Homo sapiens OLA1 Obg-like ATPase 1 (entries 1 to 296 of 1186)

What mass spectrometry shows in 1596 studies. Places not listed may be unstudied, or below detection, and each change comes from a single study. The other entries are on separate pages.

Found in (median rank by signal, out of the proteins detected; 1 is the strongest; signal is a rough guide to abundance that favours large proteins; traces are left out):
• K029A cells [#51 of 6600 (1 study)]
• SNU-423 cells [#140 of 6600 (1 study)]
• MAST109 cells [#170 of 8700 (1 study)]
• Mast97 cells [#180 of 8700 (1 study)]
• SCaBER cells [#140 of 5400 (1 study)]
• lymphoma cell lines [#190 of 9100 (1 study)]
• MCF7 and T47D cells [#170 of 7400 (1 study)]
• KCNR cells [#190 of 8700 (1 study)]
• VL-17A cells [#160 of 6100 (1 study)]
• THP-1 macrophages (Homo sapiens with Vaccinia virus) [#180 of 7200 (1 study)]
• SCC61 cells [#120 of 3300 (1 study)]
• 1321N1 cells [#240 of 11000 (1 study)]
• BT-474 cells [#180 of 5800 (4 studies, 100 to 270)]
• OCI cells [#130 of 2900 (1 study)]
• HEK293T cells (Homo sapiens with Severe acute respiratory syndrome coronavirus 2) [#180 of 5200 (1 study)]
• T2 cells [#170 of 4700 (1 study)]
• U1 cells (Homo sapiens with Human immunodeficiency virus 1) [#200 of 6400 (1 study)]
• low-grade serous ovarian carcinoma cell lines [#190 of 5500 (1 study)]
• U251 cells [#200 of 5400 (3 studies, 190 to 640)]
• KM12L4a cells [#200 of 5600 (1 study)]
• Kasumi-1 cells [#200 of 5000 (2 studies, 180 to 220)]
• ES-2 cells [#200 of 4800 (1 study)]
• NCI-H660 cells [#280 of 9500 (1 study)]
• KURAMOCHI cells [#210 of 5100 (1 study)]
• SNU-C5 cells (Homo sapiens with Escherichia coli) [#280 of 9100 (1 study)]
• mesangial cells [#240 of 6800 (1 study)]
• WM239A cells [#250 of 7200 (1 study)]
• iPSC-derived neural stem cells [#120 of 1500 (1 study)]
• SNU-C5 cells [#270 of 8000 (1 study)]
• LS1034 cells [#270 of 7900 (1 study)]
• LM2 cells [#270 of 7400 (1 study)]
• Hep3B2.1-7 cells [#260 of 6600 (1 study)]
• HEL92.1.7 cells [#240 of 5800 (1 study)]
• RS4;11 cells [#240 of 5800 (1 study)]
• MEG-01 cells [#270 of 7300 (2 studies, 250 to 300)]
• GAMG cells [#270 of 7000 (2 studies, 210 to 330)]
• MDA-MB-231-LM2 cells [#240 of 5600 (1 study)]
• urothelial cells [#280 of 7500 (1 study)]
• BT-20 cells [#260 of 6000 (2 studies, 240 to 270)]
• dermal microvascular endothelial cells [#270 of 6700 (2 studies, 220 to 330)]
• intestinal epithelial cell monolayers [#250 of 5500 (1 study)]
• UT-7 cells [#260 of 5900 (1 study)]
• urothelial cells (Homo sapiens with BK polyomavirus) [#300 of 7500 (1 study)]
• DLD-1 cells [#220 of 3800 (9 studies, middle half 200 to 310)]
• iPSC-derived neuronal cells [#310 of 7600 (1 study)]
• RC-K8 cells [#320 of 7800 (1 study)]
• HLE-B3 cells [#250 of 4600 (1 study)]
• RD cells [#320 of 7700 (2 studies, 200 to 440)]
• SW480 cells [#300 of 6500 (9 studies, middle half 220 to 430)]
• PLB-985 cells [#280 of 5900 (1 study)]
• KG-1 cells [#290 of 6000 (1 study)]
• HEK293 Flp-In cells [#340 of 8400 (1 study)]
• A431/CCKBR cells [#220 of 3500 (1 study)]
• PSN1 cells [#360 of 8900 (1 study)]
• KG-1a cells [#300 of 6000 (1 study)]
• LNCaP AI cells [#320 of 6700 (1 study)]
• luminal progenitor cells [#300 of 5800 (1 study)]
• BxPC-3 cells [#220 of 3300 (3 studies, 220 to 300)]
• renal proximal tubular epithelial cells (Homo sapiens with BK polyomavirus) [#340 of 7500 (1 study)]
• mammary epithelial and breast cancer cell lines [#260 of 4300 (1 study)]
• HMy2.C1R cells [#340 of 7700 (1 study)]
• EOL-1 cells [#300 of 5900 (1 study)]
• LS180 cells [#410 of 11000 (1 study)]
• NIH:OVCAR-3 cells [#280 of 4900 (1 study)]
• VCaP cells [#310 of 6300 (2 studies, 170 to 460)]
• Caco-2 cells [#270 of 4500 (7 studies, 210 to 640)]
• SKM-1 cells [#310 of 6000 (1 study)]
• A549 cells (Homo sapiens with Influenza A virus) [#340 of 7100 (4 studies, 260 to 1100)]
• osteosarcoma cells [#350 of 7100 (1 study)]
• renal proximal tubular epithelial cells [#360 of 7500 (1 study)]
• SIG-M5 cells [#320 of 5800 (1 study)]
• JSQ-3 cells [#240 of 3300 (1 study)]
• telencephalic organoids [#320 of 5900 (1 study)]
• Panc-1 cells [#320 of 5600 (8 studies, middle half 290 to 380)]
• GP2d cells [#340 of 6200 (1 study)]
• SET-2 cells [#330 of 5900 (1 study)]
• MM6 cells [#330 of 5900 (1 study)]
• NCH82 cells [#220 of 2600 (1 study)]
• cancer cell lines [#360 of 6900 (2 studies, 260 to 460)]
• SW1463 cells [#400 of 8600 (1 study)]
• EGI-1 cells [#330 of 5800 (1 study)]
• K562 cells [#340 of 5900 (24 studies, middle half 230 to 410)]
• Panc 10.05 cells [#320 of 5500 (1 study)]
• SKOV3-IP1 cells [#350 of 6300 (1 study)]
• Ewing sarcoma cells [#380 of 7300 (1 study)]
• neural progenitor cells [#280 of 4000 (6 studies, 210 to 430)]
• amygdala [#180 of 1700 (1 study)]
• hTERT RPE-1 cells [#380 of 7100 (3 studies, 350 to 450)]
• differentiated neural progenitor cells [#340 of 5900 (1 study)]
• A549 cells (Homo sapiens with Influenza B virus) [#330 of 5300 (1 study)]
• Caco-2 cells (Homo sapiens with Severe acute respiratory syndrome coronavirus 2) [#320 of 5100 (4 studies, 190 to 420)]
• iPSC-derived astrocytes (Homo sapiens with JC polyomavirus) [#390 of 7600 (1 study)]
• premotor cortex [#280 of 3700 (1 study)]
• 293T cells (Homo sapiens with Severe acute respiratory syndrome coronavirus 2) [#400 of 7600 (1 study)]
• HT-29 cells [#380 of 7100 (6 studies, 220 to 1200)]
• SNU-475 cells [#150 of 1000 (1 study)]
• colorectal cancer organoids [#360 of 6200 (3 studies, 150 to 510)]
• kidney tubular epithelial cells [#440 of 9200 (1 study)]
• MIA PaCa-2 cells [#330 of 5100 (13 studies, middle half 250 to 390)]
• Huh7 xenograft tumor (Homo sapiens with Mus musculus) [#300 of 4400 (1 study)]
• MO3.13 cells [#200 of 2000 (3 studies, 34 to 260)]
• HepAD38 cells [#300 of 4400 (1 study)]
• HaCaT cells (Homo sapiens with Human alphaherpesvirus 1) [#350 of 5800 (1 study)]
• RKO cells [#340 of 5200 (9 studies, middle half 280 to 380)]
• lung endothelial cells [#430 of 8500 (1 study)]
• T-ALL cells [#400 of 7500 (1 study)]
• SK-MEL-28 cells [#390 of 7000 (2 studies, 320 to 460)]
• ovarian clear cell carcinoma cells [#370 of 6100 (1 study)]
• MV4-11 cells [#380 of 6700 (5 studies, 300 to 740)]
• iPSC-derived myoblasts [#360 of 5700 (1 study)]
• HCT116 cells [#340 of 5100 (34 studies, middle half 280 to 430)]
• SQ20B cells [#270 of 3200 (1 study)]
• EA.hy926 cells [#420 of 7900 (2 studies, 350 to 500)]
• MDA-MB-468 cells [#360 of 5600 (5 studies, 230 to 650)]
• OCI-Ly1 cells [#430 of 7900 (1 study)]
• brain endothelial cells [#440 of 8500 (1 study)]
• AsPC-1 cells [#300 of 4000 (3 studies, 180 to 620)]
• iPSC-derived neural cells [#440 of 8300 (1 study)]
• CaOV3 cells [#340 of 5000 (1 study)]
• kidney endothelial cells [#450 of 8500 (1 study)]
• KM12C cells [#400 of 6800 (1 study)]
• TEX cells [#400 of 6800 (1 study)]
• RD cells (Homo sapiens with Enterovirus A71) [#250 of 2600 (1 study)]
• OVSAHO cells [#350 of 5000 (1 study)]
• SD-1 cells [#370 of 5700 (1 study)]
• U937 cells [#380 of 5800 (5 studies, 150 to 470)]
• Ewing sarcoma xenograft tumors (Homo sapiens with Mus musculus) [#370 of 5600 (1 study)]
• WaGa cells (Homo sapiens with Merkel cell polyomavirus) [#320 of 4200 (1 study)]
• pancreatic β-like cell spheroids [#240 of 2400 (1 study)]
• HFFF-TERT fibroblasts (Homo sapiens with Vaccinia virus) [#410 of 6900 (2 studies, 240 to 580)]
• Calu-3 cells (Homo sapiens with Severe acute respiratory syndrome coronavirus 2) [#430 of 7400 (4 studies, 310 to 450)]
• MNT-1 cells [#380 of 5800 (2 studies, 190 to 560)]
• SW1990 cells [#420 of 7000 (1 study)]
• colon cancer cells [#390 of 6100 (1 study)]
• cardiac endothelial cells [#460 of 8400 (1 study)]
• iPSC-derived neurons [#410 of 6800 (6 studies, 240 to 570)]
• SK-OV-3 cells [#320 of 3900 (5 studies, 240 to 600)]
• A549-hACE2 cells (Homo sapiens with Severe acute respiratory syndrome coronavirus 2) [#410 of 6700 (1 study)]
• OCI-AML5 cells [#390 of 5900 (1 study)]
• HFFF-TERT fibroblasts [#420 of 6900 (2 studies, 240 to 610)]
• SW620 cells [#360 of 5000 (6 studies, 270 to 520)]
• placenta barrier model [#430 of 7000 (1 study)]
• SK-BR-3 cells [#380 of 5600 (3 studies, 290 to 1500)]
• OECM-1 cells [#420 of 6700 (1 study)]
• fibroblasts (Homo sapiens with human cytomegalovirus) [#420 of 6600 (1 study)]
• SCC13 cells [#340 of 4400 (1 study)]
• SUM159PT cells [#390 of 5600 (5 studies, 270 to 560)]
• A-498 cells [#380 of 5300 (2 studies, 360 to 400)]
• Flp-In 293 cells [#450 of 7700 (1 study)]
• N/TERT keratinocytes [#350 of 4700 (1 study)]
• A549-hACE2 cells [#420 of 6700 (1 study)]
• NB4 cells [#360 of 4900 (2 studies, 340 to 380)]
• HepG2 cells [#400 of 5800 (21 studies, middle half 260 to 600)]
• MOLT-4 cells [#390 of 5600 (2 studies, 220 to 560)]
• induced neurons [#400 of 5900 (5 studies, 240 to 480)]
• SUIT-2 cells [#250 of 2300 (2 studies, 230 to 270)]
• H4 neuroglioma cells [#310 of 3500 (1 study)]
• hESC-derived organoids [#440 of 7200 (1 study)]
• liver endothelial cells [#480 of 8400 (1 study)]
• iPSC-derived neural stem cells (Homo sapiens with Dengue virus) [#200 of 1500 (1 study)]
• H1792 cells [#280 of 2900 (1 study)]
• iPSC-derived midbrain progenitor cells [#430 of 6700 (1 study)]
• SK-MEL-2 cells [#430 of 6600 (1 study)]
• Huh-7 Lunet cells [#280 of 2700 (1 study)]
• THP-1 cells (Homo sapiens with Semliki Forest virus) [#370 of 4900 (1 study)]
• PNT1A cells [#390 of 5300 (1 study)]
• U2OS cells [#380 of 5000 (19 studies, middle half 300 to 480)]
• synovial membrane [#440 of 7000 (1 study)]
• HPDE cells [#270 of 2500 (1 study)]
• SK-N-SH cells (Homo sapiens with Severe acute respiratory syndrome coronavirus 2) [#360 of 4600 (1 study)]
• pancreatic duct-like organoids [#380 of 5200 (2 studies, 270 to 490)]
• OVCAR-8 cells [#420 of 6000 (3 studies, 390 to 790)]
• THP-1 macrophages [#340 of 4000 (10 studies, middle half 240 to 440)]
• COR-L24 cells [#490 of 8500 (1 study)]
• KM12 cells [#400 of 5500 (2 studies, 290 to 510)]
• SK-HEP-1 cells [#320 of 3600 (1 study)]
• NCI-H1568 cells [#450 of 7200 (1 study)]
• SK-MEL-147 cells [#480 of 8000 (1 study)]
• NB1 cells [#490 of 8300 (2 studies, 410 to 570)]
• HAP1 cells [#450 of 7000 (12 studies, middle half 360 to 560)]
• SU-DIPGXIII cells [#280 of 2600 (1 study)]
• cortical organoids [#380 of 4800 (5 studies, 310 to 660)]
• Mono-Mac-6 cells [#420 of 6000 (1 study)]
• AMO-1 cells [#340 of 3900 (2 studies, 270 to 420)]
• PC-3 cells [#410 of 5800 (10 studies, middle half 380 to 450)]
• KM12SM cells [#440 of 6700 (1 study)]
• glioma stem cells [#460 of 7000 (3 studies, 450 to 480)]
• 1BR3-hTERT cells [#470 of 7400 (1 study)]
• Caki-1 cells [#260 of 2200 (3 studies, 200 to 470)]
• blood outgrowth endothelial cells [#500 of 8300 (1 study)]
• neural stem cells [#500 of 8400 (2 studies, 310 to 700)]
• THP-1 cells [#370 of 4400 (20 studies, middle half 300 to 470)]
• cultured cancer cells [#510 of 8300 (1 study)]
• ACHN cells [#330 of 3400 (1 study)]
• PeTa cells [#340 of 3700 (1 study)]
• AML cells [#430 of 5800 (4 studies, 370 to 2200)]
• double-positive cells [#430 of 5800 (1 study)]
• cervical squamous cell carcinoma cells [#450 of 6300 (1 study)]
• BLM cells [#500 of 7700 (1 study)]
• SNU-387 cells [#450 of 6300 (2 studies, 440 to 460)]
• red blood cells [#130 of 490 (7 studies, 78 to 210)]
• patient-derived tumoroids [#460 of 6600 (1 study)]
• A549 cells [#450 of 6100 (32 studies, middle half 350 to 630)]
• OE19 cells [#330 of 3200 (1 study)]
• MM.1S cells [#430 of 5600 (8 studies, middle half 380 to 540)]
• HFFF-TERT fibroblasts (Homo sapiens with human cytomegalovirus) [#440 of 5800 (1 study)]
• fibroblasts (Homo sapiens with Murine respirovirus) [#490 of 7300 (1 study)]
• Ramos cells [#390 of 4500 (5 studies, 340 to 520)]
• HFFF-TERT fibroblasts (Homo sapiens with Human betaherpesvirus 5) [#490 of 7000 (2 studies, 320 to 660)]
• A431 cells [#460 of 6200 (4 studies, 350 to 910)]
• LNCaP cells [#420 of 5000 (8 studies, middle half 320 to 470)]
• Caki-2 cells [#340 of 3300 (1 study)]
• ML-2 cells [#450 of 5800 (1 study)]
• 293T cells [#430 of 5400 (2 studies, 400 to 460)]
• AGS cells [#430 of 5300 (3 studies, 340 to 470)]
• HFFF2 cells (Homo sapiens with Human betaherpesvirus 5) [#490 of 6800 (1 study)]
• PL-21 cells [#450 of 5700 (1 study)]
• OCI-AML2 cells [#460 of 6100 (1 study)]
• IGROV1 cells [#430 of 5200 (1 study)]
• Ishikawa cells [#440 of 5400 (2 studies, 340 to 530)]
• reticulocytes [#200 of 1200 (1 study)]
• SaOS-2 cells [#440 of 5400 (2 studies, 370 to 510)]
• HEK293T cells [#420 of 4900 (49 studies, middle half 350 to 540)]
• 143B cells [#400 of 4500 (1 study)]
• PL45 cells [#300 of 2500 (1 study)]
• stem cell-derived cerebral organoids [#450 of 5600 (1 study)]
• GSC456 glioblastoma stem cells [#500 of 7000 (1 study)]
• embryonic stem cells [#510 of 7200 (5 studies, 480 to 1700)]
• SK-N-BE(2) cells (Homo sapiens with Human alphaherpesvirus 3) [#450 of 5600 (1 study)]
• olfactory neuroepithelial cells [#330 of 2900 (1 study)]
• UPMD2 cells [#340 of 3200 (1 study)]
• H226 cells [#340 of 3100 (1 study)]
• midbrain organoids [#400 of 4400 (2 studies, 340 to 460)]
• trophoblast stem cells [#440 of 5200 (2 studies, 350 to 520)]
• Huh7 cells (Homo sapiens with Severe acute respiratory syndrome coronavirus 2) [#470 of 5900 (2 studies, 180 to 760)]
• iPSC-derived midbrain dopaminergic neurons [#500 of 6800 (2 studies, 450 to 550)]
• OKF6/TERT1 cells [#390 of 4100 (1 study)]
• NALM-6 cells [#550 of 8100 (1 study)]
• MKL-1 cells (Homo sapiens with Merkel cell polyomavirus) [#380 of 3900 (1 study)]
• CCRF-CEM cells [#370 of 3600 (1 study)]
• limbal epithelial stem cells [#390 of 4100 (1 study)]
• low-grade serous ovarian cancer cells [#360 of 3400 (1 study)]
• dermal lymphatic endothelial cells [#420 of 4600 (1 study)]
• AC16 cells (Homo sapiens with Severe acute respiratory syndrome coronavirus 2) [#410 of 4400 (1 study)]
• HFFF2 cells [#510 of 6700 (1 study)]
• ARPE-19 cells [#500 of 6600 (2 studies, 450 to 560)]
• gastric cancer cell lines [#540 of 7500 (1 study)]
• enteroids [#500 of 6300 (1 study)]
• LM3 cells [#460 of 5300 (1 study)]
• T24 cells [#420 of 4400 (4 studies, 180 to 670)]
• bronchial epithelial cells (Homo sapiens with Severe acute respiratory syndrome coronavirus 2) [#460 of 5400 (1 study)]
• OPM-2 cells [#570 of 8100 (1 study)]
• cerebral cortex [#470 of 5500 (5 studies, 320 to 610)]
• HPAF-II cells [#390 of 3800 (2 studies, 290 to 500)]
• SGBS preadipocytes [#330 of 2600 (1 study)]
• LS174T cells [#440 of 4700 (2 studies, 310 to 570)]
• induced pluripotent stem cells [#530 of 7000 (20 studies, middle half 490 to 750)]
• RPMI-8226 cells [#450 of 4900 (3 studies, 350 to 670)]
• dentate gyrus [#450 of 4900 (1 study)]
• 3D bone model [#370 of 3300 (1 study)]
• HUVEC-CS cells [#500 of 5900 (1 study)]
• ECRF24 cells [#370 of 3300 (1 study)]
• triple-negative breast cancer cells [#310 of 2300 (1 study)]
• bronchial epithelial cells (Homo sapiens with Severe acute respiratory syndrome-related coronavirus) [#480 of 5400 (1 study)]
• A2780 cells [#510 of 6100 (4 studies, 400 to 660)]
• organotypic epidermis [#530 of 6700 (1 study)]
• HL-60 cells [#400 of 3800 (5 studies, 330 to 800)]
• neurons [#500 of 5800 (1 study)]
• pluripotent stem cell-derived neurons [#420 of 4100 (1 study)]
• HT-1080 cells [#460 of 5000 (5 studies, 390 to 610)]
• mobilized peripheral blood CD34+ cells [#600 of 8300 (1 study)]
• SEM cells [#590 of 8100 (1 study)]
• BeWo b30 cells [#420 of 4000 (1 study)]
• HCC38 cells [#200 of 960 (1 study)]
• glioblastoma stem cells [#390 of 3400 (1 study)]
• KGN cells [#420 of 4100 (3 studies, 420 to 720)]
• trophectoderm-like cells [#620 of 8600 (1 study)]
• HEK293 cells [#480 of 5300 (54 studies, middle half 320 to 620)]
• PEER cells [#390 of 3400 (1 study)]
• BJ fibroblasts [#330 of 2500 (1 study)]
• endothelial colony forming cells [#610 of 8300 (1 study)]
• MCF10A cells [#390 of 3400 (11 studies, middle half 350 to 530)]
• HCC1937 cells [#430 of 4100 (1 study)]
• LUHMES cells [#460 of 4700 (2 studies, 380 to 550)]
• MDA-MB-231 cells [#440 of 4100 (38 studies, middle half 320 to 520)]
• MCF7 cells [#440 of 4200 (37 studies, middle half 300 to 620)]
• iPSC-derived cortical neurons [#510 of 5500 (2 studies, 320 to 700)]
• gingival fibroblasts (Homo sapiens with Human alphaherpesvirus 1) [#500 of 5200 (1 study)]
• KMS-34 cells [#470 of 4700 (1 study)]
• Purkinje cells [#400 of 3400 (1 study)]
• A673 cells [#530 of 5900 (2 studies, 360 to 700)]
• BEAS-2B cells [#350 of 2500 (3 studies, 290 to 660)]
• OV81.2 cells [#590 of 7200 (1 study)]
• Huh1 cells [#530 of 5900 (2 studies, 430 to 640)]
• NCI-H2030 cells [#520 of 5600 (2 studies, 260 to 780)]
• A549-ACE2 cells (Homo sapiens with Severe acute respiratory syndrome coronavirus 2) [#530 of 5700 (3 studies, 300 to 680)]